## PA14_57040 Heme iron utilization protein, Pseudomonas aeruginosa

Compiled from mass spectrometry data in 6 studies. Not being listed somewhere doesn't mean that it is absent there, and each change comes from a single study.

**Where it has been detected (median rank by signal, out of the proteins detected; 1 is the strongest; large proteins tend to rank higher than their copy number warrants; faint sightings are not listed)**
* pellicle biofilm: no. 600 of 1800 (1 study)
* cultured cells: no. 1000 of 2600 (6 studies, 590 to 1400)

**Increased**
* nutrient-replete growth vs 48 h nitrogen starvation [Pseudomonas aeruginosa UCBPP-PA14 cells in MOPS minimal medium]: 1.5x (n=4)